Title: HIRL1, Hypersensitive-induced response protein-like protein 1 in Oryza sativa [Q6L4S3]

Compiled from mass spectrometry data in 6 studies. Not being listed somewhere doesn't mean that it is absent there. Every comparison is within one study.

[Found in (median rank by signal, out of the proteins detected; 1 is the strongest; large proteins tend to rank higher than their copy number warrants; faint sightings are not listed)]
shoot — #740 of 4300 (1 study)
shoot (Oryza sativa with Rhizoctonia solani) — #830 of 4300 (1 study)
leaf — #1200 of 7700 (4 studies, 830 to 7100)
seed — #2600 of 6000 (1 study)

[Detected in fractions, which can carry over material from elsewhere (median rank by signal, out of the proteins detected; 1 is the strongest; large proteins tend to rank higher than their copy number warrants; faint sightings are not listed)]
shoot, extracellular vesicles — #110 of 3900 (1 study)
shoot, extracellular vesicles (Oryza sativa with Rhizoctonia solani) — #120 of 3300 (1 study)
leaf sheath, plasma membrane — #150 of 1900 (1 study)
leaf, plasma membrane — #200 of 2000 (1 study)
etiolated seedling, plasma membrane — #180 of 1500 (1 study)

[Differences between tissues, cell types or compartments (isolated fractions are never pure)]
Oryza sativa | seed vs leaf | 4.1x lower (n=3)